## TG 10:0_12:0_18:1

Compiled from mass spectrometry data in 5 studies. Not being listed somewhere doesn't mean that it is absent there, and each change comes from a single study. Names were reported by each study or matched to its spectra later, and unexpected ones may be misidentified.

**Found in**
* HCT116 spheroids (Homo sapiens) — 1 study
* HT-29 spheroids (Homo sapiens) — 1 study
* blood plasma (Homo sapiens) — 1 study
* white adipose tissue (Homo sapiens) — 1 study
* ear skin (Mus musculus) — 1 study
* skeletal muscle (Mus musculus) — 1 study
* white adipose tissue (Mus musculus) — 1 study

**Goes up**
* blood plasma of B16F10 melanoma-bearing C57BL/6 mice; low vs high oleic acid diet, both with vehicle: 120-fold (n=6)